SQS1 Squalene synthase 1 in Arabidopsis thaliana [P53799]

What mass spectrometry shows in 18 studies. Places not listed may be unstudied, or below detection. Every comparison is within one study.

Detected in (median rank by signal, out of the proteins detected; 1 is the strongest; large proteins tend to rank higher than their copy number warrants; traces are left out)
  cultured cells — rank 2000 of 5100 (2 studies, 1600 to 2400)
  mature pollen — rank 1800 of 3700 (1 study)
  root — rank 3000 of 6600 (5 studies, 2100 to 3100)
  shoot — rank 3100 of 5200 (4 studies, 2400 to 4300)
  whole plant — rank 3300 of 5500 (4 studies, 2400 to 4400)
  seed — rank 4700 of 7800 (1 study)

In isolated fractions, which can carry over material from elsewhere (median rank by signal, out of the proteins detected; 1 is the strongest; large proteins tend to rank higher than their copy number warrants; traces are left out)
  root, plasma membrane — rank 1400 of 4800 (1 study)
  seed, monosomes — rank 1500 of 5900 (1 study)
  seed, polysomes — rank 1900 of 6400 (1 study)

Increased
  3-day-old Arabidopsis thaliana seedlings | bpg2 mutant with heterozygous uS10c deletion vs wild type | 3.2-fold (n=3)
  Arabidopsis thaliana Col-0 plants | nitrogen starvation vs control with nitrogen | 3.4-fold (n=4)

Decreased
  Arabidopsis thaliana suspension cell cultures | phosphate vs phosphate-starved | 1.6-fold (n=4)
  Arabidopsis thaliana suspension cell cultures | phosphite vs phosphate-starved | 1.5-fold (n=4)
  seeds of Arabidopsis thaliana accession Cvi-0 | imbibed (48 h) vs after-ripened seeds, monosomal fraction | 2.2-fold (n=3)
  whole seedlings of Arabidopsis thaliana Col-0 grown 3 days in the dark | 24 h white light vs 0 h (etiolated) | 1.9-fold (n=3)
  whole seedlings of Arabidopsis thaliana Col-0 grown 3 days in the dark | 48 h white light vs 0 h (etiolated) | 3.1-fold (n=3)
  whole seedlings of Arabidopsis thaliana Col-0 grown 3 days in the dark | 72 h white light vs 0 h (etiolated) | 3.7-fold (n=3)
  whole seedlings of Arabidopsis thaliana Col-0 grown 3 days in the dark | 96 h white light vs 0 h (etiolated) | 6.7-fold (n=3)
  Arabidopsis thaliana Col-0 plants | carbon starvation vs control with carbon | 3.1-fold (n=4)

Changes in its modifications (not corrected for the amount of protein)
  K350 ubiquitination (K-ε-GG) (P53799): 10-day-old Arabidopsis thaliana seedlings | dexamethasone (10 µM, 6 h, VND7 induction) vs mock, in VND7-VP16-GR line | 2-fold higher (n=4)